# S-Carboxymethylcysteine

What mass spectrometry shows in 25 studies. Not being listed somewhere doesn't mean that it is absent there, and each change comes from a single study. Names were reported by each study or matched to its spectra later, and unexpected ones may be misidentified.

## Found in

- urine (Homo sapiens): 6 studies
- blood plasma (Homo sapiens): 2 studies
- liver (Homo sapiens): 2 studies
- feces (Homo sapiens): 2 studies
- MDCK cells (Canis lupus familiaris): 1 study
- latex (Hevea brasiliensis): 1 study
- pancreas (Homo sapiens): 1 study
- HT-29 cells (Homo sapiens): 1 study
- blood serum (Homo sapiens): 1 study
- blood serum (Homo sapiens with Plasmodium falciparum): 1 study
- IMR-90 cells (Homo sapiens): 1 study
- urine (Mus musculus with Anaerostipes sp.): 1 study
- urine (Mus musculus with Citrobacter portucalensis): 1 study
- blood plasma (Mus musculus): 1 study
- liver (Mus musculus): 1 study
- blood serum (Mus musculus): 1 study
- cerebral cortex (Rattus norvegicus): 1 study
- blood plasma (Rattus norvegicus): 1 study
- edible part (Solanum lycopersicum): 1 study
- edible part (Solanum tuberosum): 1 study
- flag leaf (Triticum aestivum): 1 study

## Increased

- brain cortex of rats; post-stroke depression model vs sham operation: 2.5-fold (n=6)

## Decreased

- liver of adult mice with AAV-mediated hepatocyte Cox10 deletion or floxed controls; Cox10 knockout vs Cox10 floxed control: 1.6-fold (n=5)